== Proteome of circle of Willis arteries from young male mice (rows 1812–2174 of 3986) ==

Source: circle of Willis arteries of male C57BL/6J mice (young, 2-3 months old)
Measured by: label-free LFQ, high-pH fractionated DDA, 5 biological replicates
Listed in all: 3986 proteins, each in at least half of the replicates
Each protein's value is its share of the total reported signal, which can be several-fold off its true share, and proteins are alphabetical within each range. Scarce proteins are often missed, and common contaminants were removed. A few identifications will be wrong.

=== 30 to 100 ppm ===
Gene name	Accession	Description
Aarsd1	Q3THG9	Alanyl-tRNA editing protein Aarsd1
Abcd3	P55096	ATP-binding cassette sub-family D member 3
Abi1	Q8CBW3	Abl interactor 1
Ablim1	Q8K4G5	Actin-binding LIM protein 1
Acin1	Q9JIX8	Apoptotic chromatin condensation inducer in the nucleus
Aco1	P28271	Cytoplasmic aconitate hydratase
Acp1	Q9D358	Low molecular weight phosphotyrosine protein phosphatase
Acp6	Q8BP40	Lysophosphatidic acid phosphatase type 6
Acsbg1	Q99PU5	Long-chain-fatty-acid--CoA ligase ACSBG1
Adam10	O35598	Disintegrin and metalloproteinase domain-containing protein 10
Adh1	P00329	Alcohol dehydrogenase 1
Adh7	Q64437	All-trans-retinol dehydrogenase [NAD(+)] ADH7
Adpgk	Q8VDL4	ADP-dependent glucokinase
Adprh	P54923	ADP-ribosylhydrolase ARH1
Adss1	P28650	Adenylosuccinate synthetase isozyme 1
Agpat1	O35083	1-acyl-sn-glycerol-3-phosphate acyltransferase alpha
Ahi1	Q8K3E5	Jouberin
Aifm3	Q3TY86	Apoptosis-inducing factor 3
Aimp1	P31230	Aminoacyl tRNA synthase complex-interacting multifunctional protein 1
Alad	P10518	Delta-aminolevulinic acid dehydratase
Aldh18a1	Q9Z110	Delta-1-pyrroline-5-carboxylate synthase
Alpl	P09242	Alkaline phosphatase, tissue-nonspecific isozyme
Alyref	O08583	THO complex subunit 4
Ap3b2	Q9JME5	AP-3 complex subunit beta-2
Apeh	Q8R146	Acylamino-acid-releasing enzyme
Apoc1	P34928	Apolipoprotein C-I
App	P12023	Amyloid-beta precursor protein
Arcn1	Q5XJY5	Coatomer subunit delta
Arfgef2	A2A5R2	Brefeldin A-inhibited guanine nucleotide-exchange protein 2
Arhgef7	Q9ES28	Rho guanine nucleotide exchange factor 7
Arsb	P50429	Arylsulfatase B
Asl	Q91YI0	Argininosuccinate lyase
Asrgl1	Q8C0M9	Isoaspartyl peptidase/L-asparaginase
Atp2a1	Q8R429	Sarcoplasmic/endoplasmic reticulum calcium ATPase 1
Atp6v1f	Q9D1K2	V-type proton ATPase subunit F
Bcap29	Q61334	B-cell receptor-associated protein 29
Ca14	Q9WVT6	Carbonic anhydrase 14
Cab39	Q06138	Calcium-binding protein 39
Cap2	Q9CYT6	Adenylyl cyclase-associated protein 2
Cask	O70589	Peripheral plasma membrane protein CASK
Cav2	Q9WVC3	Caveolin-2
Cbr4	Q91VT4	3-oxoacyl-[acyl-carrier-protein] reductase
Ccdc127	Q3TC33	Coiled-coil domain-containing protein 127
Ccdc47	Q9D024	PAT complex subunit CCDC47
Ccdc90b	Q8C3X2	Coiled-coil domain-containing protein 90B, mitochondrial
Ccny	Q8BGU5	Cyclin-Y
Cd34	Q64314	Hematopoietic progenitor cell antigen CD34
Cdc42ep4	Q9JM96	Cdc42 effector protein 4
Cdh1	P09803	Cadherin-1
Cdh2	P15116	Cadherin-2
Cdh5	P55284	Cadherin-5
Cers2	Q924Z4	Ceramide synthase 2
Cfh	P06909	Complement factor H
Chid1	Q922Q9	Chitinase domain-containing protein 1
Ckap5	A2AGT5	Cytoskeleton-associated protein 5
Clint1	Q99KN9	Clathrin interactor 1
Col14a1	Q80X19	Collagen alpha-1(XIV) chain
Col4a1	P02463	Collagen alpha-1(IV) chain
Col5a1	O88207	Collagen alpha-1(V) chain
Comt	O88587	Catechol O-methyltransferase
Copb1	Q9JIF7	Coatomer subunit beta
Copz1	P61924	Coatomer subunit zeta-1
Cpsf6	Q6NVF9	Cleavage and polyadenylation specificity factor subunit 6
Crabp2	P22935	Cellular retinoic acid-binding protein 2
Crat	P47934	Carnitine O-acetyltransferase
Crocc	Q8CJ40	Rootletin
Cryl1	Q99KP3	Lambda-crystallin homolog
Cryz	P47199	Quinone oxidoreductase
Csk	P41241	Tyrosine-protein kinase CSK
Csnk2a1	Q60737	Casein kinase II subunit alpha
Csnk2b	P67871	Casein kinase II subunit beta
Ctsl	P06797	Procathepsin L
Cyp20a1	Q8BKE6	Cytochrome P450 20A1
Dab2	P98078	Disabled homolog 2
Dazap1	Q9JII5	DAZ-associated protein 1
Dbnl	Q62418	Drebrin-like protein
Dclk1	Q9JLM8	Serine/threonine-protein kinase DCLK1
Dcps	Q9DAR7	m7GpppX diphosphatase
Dctn4	Q8CBY8	Dynactin subunit 4
Ddrgk1	Q80WW9	DDRGK domain-containing protein 1
Ddx17	Q501J6	Probable ATP-dependent RNA helicase DDX17
Ddx6	P54823	Probable ATP-dependent RNA helicase DDX6
Dguok	Q9QX60	Deoxyguanosine kinase, mitochondrial
Dhrs4	Q99LB2	Dehydrogenase/reductase SDR family member 4
Dlg4	Q62108	Disks large homolog 4
Dpm1	O70152	Dolichol-phosphate mannosyltransferase subunit 1
Dync1li2	Q6PDL0	Cytoplasmic dynein 1 light intermediate chain 2
Ebp	P70245	3-beta-hydroxysteroid-Delta(8),Delta(7)-isomerase
Ech1	O35459	Delta(3,5)-Delta(2,4)-dienoyl-CoA isomerase, mitochondrial
Ecpas	Q6PDI5	Proteasome adapter and scaffold protein ECM29
Eef1e1	Q9D1M4	Eukaryotic translation elongation factor 1 epsilon-1
Efemp1	Q8BPB5	EGF-containing fibulin-like extracellular matrix protein 1
Efhd1	Q9D4J1	EF-hand domain-containing protein D1
Egfr	Q01279	Epidermal growth factor receptor
Eif1/Eif1b	P48024	Eukaryotic translation initiation factor 1
Eif2s3x/Eif2s3y	Q9Z0N1	Eukaryotic translation initiation factor 2 subunit 3, X-linked
Eif3b	Q8JZQ9	Eukaryotic translation initiation factor 3 subunit B
Eif3d	O70194	Eukaryotic translation initiation factor 3 subunit D
Emc2	Q9CRD2	ER membrane protein complex subunit 2
Enah	Q03173	Protein enabled homolog
Eps15l1	Q60902	Epidermal growth factor receptor substrate 15-like 1
Erap1	Q9EQH2	Endoplasmic reticulum aminopeptidase 1
Ero1a	Q8R180	ERO1-like protein alpha
Etf1	Q8BWY3	Eukaryotic peptide chain release factor subunit 1
Ewsr1	Q61545	RNA-binding protein EWS
Exoc4	O35382	Exocyst complex component 4
Exoc8	Q6PGF7	Exocyst complex component 8
Fam98b	Q80VD1	Protein FAM98B
Farsa	Q8C0C7	Phenylalanine--tRNA ligase alpha subunit
Farsb	Q9WUA2	Phenylalanine--tRNA ligase beta subunit
Fbn1	Q61554	Fibrillin-1
Fermt3	Q8K1B8	Fermitin family homolog 3
Fgl2	P12804	Fibroleukin
Flot2	Q60634	Flotillin-2
Fnta	Q61239	Protein farnesyltransferase/geranylgeranyltransferase type-1 subunit alpha
Ftl1	P29391	Ferritin light chain 1
Fut8	Q9WTS2	Alpha-(1,6)-fucosyltransferase
Fxr1	Q61584	RNA-binding protein FXR1
Galk1	Q9R0N0	Galactokinase
Gbp2	Q9Z0E6	Guanylate-binding protein 2
Gcdh	Q60759	Glutaryl-CoA dehydrogenase, mitochondrial
Gdap1	O88741	Ganglioside-induced differentiation-associated protein 1
Ggh	Q9Z0L8	Gamma-glutamyl hydrolase
Ghitm	Q91VC9	Growth hormone-inducible transmembrane protein
Git1	Q68FF6	ARF GTPase-activating protein GIT1
Gjc3	Q921C1	Gap junction gamma-3 protein
Glb1	P23780	Beta-galactosidase
Gnb4	P29387	Guanine nucleotide-binding protein subunit beta-4
Gng11	P61953	Guanine nucleotide-binding protein G(I)/G(S)/G(O) subunit gamma-11
Golph3	Q9CRA5	Golgi phosphoprotein 3
Gphn	Q8BUV3	Gephyrin
Gpx7	Q99LJ6	Glutathione peroxidase 7
Grb2	Q60631	Growth factor receptor-bound protein 2
Gria2	E9QKC0	Glutamate receptor
Grm5	Q3UVX5	Metabotropic glutamate receptor 5
Gspt1	Q8R050	Eukaryotic peptide chain release factor GTP-binding subunit ERF3A
Gstt1	Q64471	Glutathione S-transferase theta-1
Gstz1	Q9WVL0	Maleylacetoacetate isomerase
Gtf2i	Q9ESZ8	General transcription factor II-I
Guk1	Q64520	Guanylate kinase
Hagh	Q99KB8	Hydroxyacylglutathione hydrolase, mitochondrial
Hexa	P29416	Beta-hexosaminidase subunit alpha
Hgs	Q99LI8	Hepatocyte growth factor-regulated tyrosine kinase substrate
Hhatl	Q9D1G3	Protein-cysteine N-palmitoyltransferase HHAT-like protein
Hip1r	Q9JKY5	Huntingtin-interacting protein 1-related protein
Hmgn1	P18608	Non-histone chromosomal protein HMG-14
Hmgn5	Q9JL35	High mobility group nucleosome-binding domain-containing protein 5
Hpcal1	P62748	Hippocalcin-like protein 1
Hsd17b8	P50171	(3R)-3-hydroxyacyl-CoA dehydrogenase
Icam5	Q60625	Intercellular adhesion molecule 5
Ighm	P01872	Immunoglobulin heavy constant mu
Impact	O55091	Protein IMPACT
Inpp5a	Q7TNC9	Inositol polyphosphate-5-phosphatase A
Ipo4	Q8VI75	Importin-4
Ipo5	Q8BKC5	Importin-5
Ipo7	Q9EPL8	Importin-7
Iqsec1	Q8R0S2	IQ motif and SEC7 domain-containing protein 1
Isoc1	Q91V64	Isochorismatase domain-containing protein 1
Itgam	P05555	Integrin alpha-M
Itgb3	O54890	Integrin beta-3
Itih5	Q8BJD1	Inter-alpha-trypsin inhibitor heavy chain H5
Itm2c	Q91VK4	Integral membrane protein 2C
Itpa	Q9D892	Inosine triphosphate pyrophosphatase
Itsn1	Q9Z0R4	Intersectin-1
Khsrp	Q3U0V1	Far upstream element-binding protein 2
Kyat3	Q71RI9	Kynurenine--oxoglutarate transaminase 3
Lamtor1	Q9CQ22	Ragulator complex protein LAMTOR1
Lancl1	O89112	Glutathione S-transferase LANCL1
Lars1	Q8BMJ2	Leucine--tRNA ligase, cytoplasmic
Lgalsl	Q8VED9	Galectin-related protein
Llgl1	Q80Y17	Lethal(2) giant larvae protein homolog 1
Lnpep	Q8C129	Leucyl-cystinyl aminopeptidase
Lrrc57	Q9D1G5	Leucine-rich repeat-containing protein 57
Lsm3	P62311	U6 snRNA-associated Sm-like protein LSm3
Luc7l2	Q7TNC4	Putative RNA-binding protein Luc7-like 2
Magohb/Magoh	Q9CQL1	Protein mago nashi homolog 2
Magt1	Q9CQY5	Dolichyl-diphosphooligosaccharide--protein glycosyltransferase subunit MAGT1
Manf	Q9CXI5	Mesencephalic astrocyte-derived neurotrophic factor
Mat2a	Q3THS6	S-adenosylmethionine synthase isoform type-2
Mecr	Q9DCS3	Enoyl-[acyl-carrier-protein] reductase, mitochondrial
Mesd	Q9ERE7	LRP chaperone MESD
Mink1	Q9JM52	Misshapen-like kinase 1
Mmgt1	Q8K273	ER membrane protein complex subunit 5
Mospd1	Q8VEL0	Motile sperm domain-containing protein 1
Mpdu1	Q9R0Q9	Mannose-P-dolichol utilization defect 1 protein
Mrpl9	Q99N94	Large ribosomal subunit protein bL9m
Msi2	Q920Q6	RNA-binding protein Musashi homolog 2
Mtap	Q9CQ65	S-methyl-5'-thioadenosine phosphorylase
Mtcl3	Q6NZL0	Microtubule cross-linking factor 3
Mthfd1l	Q3V3R1	Monofunctional C1-tetrahydrofolate synthase, mitochondrial
Mtnd1	P03888	NADH-ubiquinone oxidoreductase chain 1
Mtrex	Q9CZU3	Exosome RNA helicase MTR4
Myadm	O35682	Myeloid-associated differentiation marker
Mybbp1a	Q7TPV4	Myb-binding protein 1A
Myl11	P97457	Myosin regulatory light chain 11
Myo5a	Q99104	Unconventional myosin-Va
Naca	Q60817	Nascent polypeptide-associated complex subunit alpha
Naga	Q9QWR8	Alpha-N-acetylgalactosaminidase
Ncln	Q8VCM8	BOS complex subunit NCLN
Ndufb1	P0DN34	NADH dehydrogenase [ubiquinone] 1 beta subcomplex subunit 1
Necap1	Q9CR95	Adaptin ear-binding coat-associated protein 1
Nedd4	P46935	E3 ubiquitin-protein ligase NEDD4
Nexn	Q7TPW1	Nexilin
Nfia	Q02780	Nuclear factor 1 A-type
Nhp2	Q9CRB2	H/ACA ribonucleoprotein complex subunit 2
Nid2	O88322	Nidogen-2
Nit1	Q8VDK1	Deaminated glutathione amidase
Nos3	P70313	Nitric oxide synthase 3
Nqo1	Q64669	NAD(P)H dehydrogenase [quinone] 1
Nrip2	Q9JHR9	Nuclear receptor-interacting protein 2
Nt5c	Q9JM14	5'(3')-deoxyribonucleotidase, cytosolic type
Nt5e	Q61503	5'-nucleotidase
Nudt21	Q9CQF3	Cleavage and polyadenylation specificity factor subunit 5
Nup107	Q8BH74	Nuclear pore complex protein Nup107
Nutf2	P61971	Nuclear transport factor 2
Nxf1	Q99JX7	Nuclear RNA export factor 1
Ocln	Q61146	Occludin
Oga	Q9EQQ9	Protein O-GlcNAcase
Pacs1	Q8K212	Phosphofurin acidic cluster sorting protein 1
Pak2	Q8CIN4	Serine/threonine-protein kinase PAK 2
Parvb	Q9ES46	Beta-parvin
Pcnp	Q6P8I4	PEST proteolytic signal-containing nuclear protein
Pcyox1	Q9CQF9	Prenylcysteine oxidase 1
Pdcd6	P12815	Programmed cell death protein 6
Pde1a	Q61481	Dual specificity calcium/calmodulin-dependent 3',5'-cyclic nucleotide phosphodiesterase 1A
Pdgfra	P26618	Platelet-derived growth factor receptor alpha
Pecam1	Q08481	Platelet endothelial cell adhesion molecule
Pfas	Q5SUR0	Phosphoribosylformylglycinamidine synthase
Pgm2l1	Q8CAA7	Glucose 1,6-bisphosphate synthase
Pgp	Q8CHP8	Glycerol-3-phosphate phosphatase
Pip4k2a	O70172	Phosphatidylinositol 5-phosphate 4-kinase type-2 alpha
Pip4k2b	Q80XI4	Phosphatidylinositol 5-phosphate 4-kinase type-2 beta
Pir	Q9D711	Pirin
Plcb1	Q9Z1B3	1-phosphatidylinositol 4,5-bisphosphate phosphodiesterase beta-1
Pld3	O35405	5'-3' exonuclease PLD3
Pmp2	P24526	Myelin P2 protein
Pon3	Q62087	Serum paraoxonase/lactonase 3
Ppfia3	P60469	Liprin-alpha-3
Ppil1	Q9D0W5	Peptidyl-prolyl cis-trans isomerase-like 1
Ppp1r1a	Q9ERT9	Protein phosphatase 1 regulatory subunit 1A
Ppp1r1b	Q60829	Protein phosphatase 1 regulatory subunit 1B
Ppp2r5e	Q61151	Serine/threonine-protein phosphatase 2A 56 kDa regulatory subunit epsilon isoform
Ppp3cb	P48453	Serine/threonine-protein phosphatase 2B catalytic subunit beta isoform
Preb	Q9WUQ2	Guanine nucleotide-exchange factor SEC12
Prkcd	P28867	Protein kinase C delta type
Prmt1	Q9JIF0	Protein arginine N-methyltransferase 1
Prpf6	Q91YR7	Pre-mRNA-processing factor 6
Prpf8	Q99PV0	Pre-mRNA-processing-splicing factor 8
Prune1	Q8BIW1	Exopolyphosphatase PRUNE1
Psd3	Q2PFD7	PH and SEC7 domain-containing protein 3
Psmb2	Q9R1P3	Proteasome subunit beta type-2
Psmb8	P28063	Proteasome subunit beta type-8
Psmd12	Q9D8W5	26S proteasome non-ATPase regulatory subunit 12
Psmd14	O35593	26S proteasome non-ATPase regulatory subunit 14
Psmd5	Q8BJY1	26S proteasome non-ATPase regulatory subunit 5
Psmd8	Q9CX56	26S proteasome non-ATPase regulatory subunit 8
Ptk7	Q8BKG3	Inactive tyrosine-protein kinase 7
Ptp4a2	O70274	Protein tyrosine phosphatase type IVA 2
Ptpra	P18052	Receptor-type tyrosine-protein phosphatase alpha
Ptprn	Q60673	Receptor-type tyrosine-protein phosphatase-like N
Pttg1ip	Q8R143	Pituitary tumor-transforming gene 1 protein-interacting protein
Pycr3	Q9DCC4	Pyrroline-5-carboxylate reductase 3
Q91V76	Q91V76	Ester hydrolase C11orf54 homolog
Rab4b	Q91ZR1	Ras-related protein Rab-4B
Rasip1	Q3U0S6	Ras-interacting protein 1
Rbbp9	O88851	Serine hydrolase RBBP9
Rbm14	Q8C2Q3	RNA-binding protein 14
Rbm8a	Q9CWZ3	RNA-binding protein 8A
Rcn3	Q8BH97	Reticulocalbin-3
Rexo2	Q9D8S4	Oligoribonuclease, mitochondrial
Rgs7	O54829	Regulator of G-protein signaling 7
Rock1	P70335	Rho-associated protein kinase 1
Rock2	P70336	Rho-associated protein kinase 2
Rpl37a	P61514	Large ribosomal subunit protein eL43
Rraga/Rragb	Q80X95	Ras-related GTP-binding protein A
Rras2	P62071	Ras-related protein R-Ras2
S100a4	P07091	Protein S100-A4
Safb	D3YXK2	Scaffold attachment factor B1
Sardh	Q99LB7	Sarcosine dehydrogenase, mitochondrial
Sarnp	Q9D1J3	SAP domain-containing ribonucleoprotein
Scamp3	O35609	Secretory carrier-associated membrane protein 3
Scamp5	Q9JKD3	Secretory carrier-associated membrane protein 5
Scn2a	B1AWN6	Sodium channel protein type 2 subunit alpha
Sdhd	Q9CXV1	Succinate dehydrogenase [ubiquinone] cytochrome b small subunit, mitochondrial
Sec24c	G3X972	SEC24 homolog C, COPII coat complex component
Selenot	P62342	Thioredoxin reductase-like selenoprotein T
Septin4	P28661	Septin-4
Serpinb1a	Q9D154	Leukocyte elastase inhibitor A
Serpinb9	O08797	Leukocyte elastase inhibitor
Sf3a1	Q8K4Z5	Splicing factor 3A subunit 1
Sf3a3	Q9D554	Splicing factor 3A subunit 3
Sf3b1	Q99NB9	Splicing factor 3B subunit 1
Sgcd	P82347	Delta-sarcoglycan
Sgpl1	Q8R0X7	Sphingosine-1-phosphate lyase 1
Sh3glb1	Q9JK48	Endophilin-B1
Shmt2	Q9CZN7	Serine hydroxymethyltransferase, mitochondrial
Slc25a23	Q6GQS1	Mitochondrial adenyl nucleotide antiporter SLC25A23
Slc27a1	Q60714	Long-chain fatty acid transport protein 1
Slc2a13	Q3UHK1	Proton myo-inositol cotransporter
Slc32a1	O35633	Vesicular inhibitory amino acid transporter
Slc44a1	Q6X893	Choline transporter-like protein 1
Slc6a17	Q8BJI1	Sodium-dependent neutral amino acid transporter SLC6A17
Slc7a11	Q9WTR6	Cystine/glutamate transporter
Smarcc2	Q6PDG5	SWI/SNF complex subunit SMARCC2
Smc3	Q9CW03	Structural maintenance of chromosomes protein 3
Snap47	Q8R570	Synaptosomal-associated protein 47
Snrpa1	P57784	U2 small nuclear ribonucleoprotein A'
Snrpb2	Q9CQI7	U2 small nuclear ribonucleoprotein B''
Snx4	Q91YJ2	Sorting nexin-4
Srgap2	Q91Z67	SLIT-ROBO Rho GTPase-activating protein 2
Srgap3	Q812A2	SLIT-ROBO Rho GTPase-activating protein 3
Srp72	F8VQC1	Signal recognition particle subunit SRP72
Srr	Q9QZX7	Serine racemase
Srrm1	Q52KI8	Serine/arginine repetitive matrix protein 1
Srrt	Q99MR6	Serrate RNA effector molecule homolog
Srsf5	O35326	Serine/arginine-rich splicing factor 5
Ssr1	Q9CY50	Translocon-associated protein subunit alpha
Stag2	O35638	Cohesin subunit SA-2
Steap3	A0A0R4J1G9	STEAP family member 3
Stx4	P70452	Syntaxin-4
Stxbp3	Q60770	Syntaxin-binding protein 3
Tapbp	Q9R233	Tapasin
Tbcd	Q8BYA0	Tubulin-specific chaperone D
Tbl2	Q9R099	Transducin beta-like protein 2
Tcea1	P10711	Transcription elongation factor A protein 1
Tceal5	Q8CCT4	Transcription elongation factor A protein-like 5
Tex264	E9Q137	Testis-expressed protein 264 homolog
Tfam	P40630	Transcription factor A, mitochondrial
Tgfbi	P82198	Transforming growth factor-beta-induced protein ig-h3
Them4	Q3UUI3	Acyl-coenzyme A thioesterase THEM4
Thop1	Q8C1A5	Thimet oligopeptidase
Tm9sf2	P58021	Transmembrane 9 superfamily member 2
Tmed9	Q99KF1	Transmembrane emp24 domain-containing protein 9
Tmem11	Q8BK08	Transmembrane protein 11, mitochondrial
Tmem256	Q5F285	Transmembrane protein 256
Tmem33	Q9CR67	Transmembrane protein 33
Tmem9b	Q9JJR8	Transmembrane protein 9B
Tmx1	Q8VBT0	Thioredoxin-related transmembrane protein 1
Tomm20	Q9DCC8	Mitochondrial import receptor subunit TOM20 homolog
Top1	Q04750	DNA topoisomerase 1
Tsc22d1	P62500	TSC22 domain family protein 1
Tubb6	Q922F4	Tubulin beta-6 chain
Twf2	Q9Z0P5	Twinfilin-2
Txndc12	Q9CQU0	Thioredoxin domain-containing protein 12
Uaca	Q8CGB3	Uveal autoantigen with coiled-coil domains and ankyrin repeats
Ube2k	P61087	Ubiquitin-conjugating enzyme E2 K
Ubxn4	Q8VCH8	UBX domain-containing protein 4
Ubxn6	Q99PL6	UBX domain-containing protein 6
Uchl3	Q9JKB1	Ubiquitin carboxyl-terminal hydrolase isozyme L3
Ufd1	P70362	Ubiquitin recognition factor in ER-associated degradation protein 1
Uggt1	Q6P5E4	UDP-glucose:glycoprotein glucosyltransferase 1
Usp14	Q9JMA1	Ubiquitin carboxyl-terminal hydrolase 14
Usp7	Q6A4J8	Ubiquitin carboxyl-terminal hydrolase 7
Vamp2	P63044	Vesicle-associated membrane protein 2
Vbp1	P61759	Prefoldin subunit 3
Vcam1	P29533	Vascular cell adhesion protein 1
Vgf	Q0VGU4	Neurosecretory protein VGF
Virma	A2AIV2	Protein virilizer homolog
Vtn	P29788	Vitronectin
Xpo1	Q6P5F9	Exportin-1
Xpo7	Q9EPK7	Exportin-7
Ybx3	Q9JKB3	Y-box-binding protein 3
Yes1	Q04736	Tyrosine-protein kinase Yes